Saccharomyces cerevisiae Cytochrome b5 (CYB5)

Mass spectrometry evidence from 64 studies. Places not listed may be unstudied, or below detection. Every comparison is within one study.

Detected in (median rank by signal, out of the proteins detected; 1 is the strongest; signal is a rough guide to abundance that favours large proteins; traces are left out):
cultured cells	#1100 of 3400 (51 studies, middle half 750 to 1400)
meiotic cells	#1400 of 2600 (1 study)

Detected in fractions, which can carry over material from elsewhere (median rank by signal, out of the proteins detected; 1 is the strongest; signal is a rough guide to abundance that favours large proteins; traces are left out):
cultured cells, ER membranes, Rtn1 immunoisolation	#53 of 1600 (1 study)
cultured cells, 6,000 g pellet	#110 of 4000 (1 study)
cultured cells, ER membranes, Elo3 immunoisolation	#180 of 2100 (1 study)
cultured cells, 12,000 g pellet	#240 of 3600 (1 study)
cultured cells, vacuoles	#200 of 2000 (2 studies, 70 to 320)
cultured cells, 1,000 g pellet	#280 of 3900 (1 study)
cultured cells, 3,000 g pellet	#290 of 3900 (1 study)
cultured cells, carbonate-washed membranes	#280 of 2900 (1 study)
cultured cells, nucleus	#300 of 3300 (1 study)
cultured cells, 24,000 g pellet	#520 of 3400 (1 study)
cultured cells, mitochondria	#500 of 2900 (4 studies, 420 to 570)
cultured cells, insoluble fraction	#570 of 3000 (2 studies, 400 to 740)
cultured cells, vacuolar membrane	#740 of 2600 (1 study)
cultured cells, crude membranes	#890 of 3500 (1 study)

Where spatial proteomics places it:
endoplasmic reticulum	yeast cells

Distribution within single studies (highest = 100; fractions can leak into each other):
fractions of cultured cells: ER membranes, Rtn1 immunoisolation 100, carbonate-washed membranes 17, crude membranes 6, whole 3
fractions of cultured cells: 6,000 g pellet 100, 1,000 g pellet 52, 3,000 g pellet 48, 12,000 g pellet 31, down to 78,000 g pellet 1

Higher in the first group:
37 °C vs 23 °C in wild type [mitochondria isolated from Saccharomyces cerevisiae YPH499 cells]: 1.7× (n=4)

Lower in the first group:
nitrogen limitation (C/N 30) vs carbon limitation [Saccharomyces cerevisiae chemostat cultures at dilution rate 0.2 per hour]: 1.6× (n=2)
Zeocin vs untreated, in wild-type cells [chromatin fraction of alpha-factor G1-arrested Saccharomyces cerevisiae cells]: 1.4× (n=3)
Hsf1 depletion with Msn2/Msn4 deletion vs wild type, at 42 °C for 60 min [Saccharomyces cerevisiae cells]: 2.7× (n=3)
ubc4 deletion vs wild type [exponentially growing Saccharomyces cerevisiae W303 cells in YEPD medium at 25 °C]: 1.7× (n=3)
desiccated and rehydrated soluble fraction vs total lysate [clarified lysate of Saccharomyces cerevisiae BY4742 cells from log-phase culture]: 4.8× (n=3)
8 mM DTT (2 h) vs untreated [whole-cell homogenate of Saccharomyces cerevisiae (strain SSY122) cells grown in SCD medium]: 1.8× (n=3)

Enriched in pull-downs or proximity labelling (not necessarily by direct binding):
ALFA-tagged Lcb1 pull-down vs untagged control pull-down [anti-ALFA pull-downs from Saccharomyces cerevisiae cells]: 10× (n=3)
ALFA-tagged Lcb1 lacking transmembrane helix 1 pull-down vs untagged control pull-down [anti-ALFA pull-downs from Saccharomyces cerevisiae cells]: 2.5× (n=3)

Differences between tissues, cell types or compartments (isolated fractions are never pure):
Elo3-isolated ER membranes vs whole cell lysate [Saccharomyces cerevisiae cells expressing Elo3 bait grown in SCD complete medium]: 28× higher (n=3)
Rtn1-isolated ER membranes vs whole cell lysate [Saccharomyces cerevisiae cells expressing Rtn1 bait grown in SCD complete medium]: 23× higher (n=3)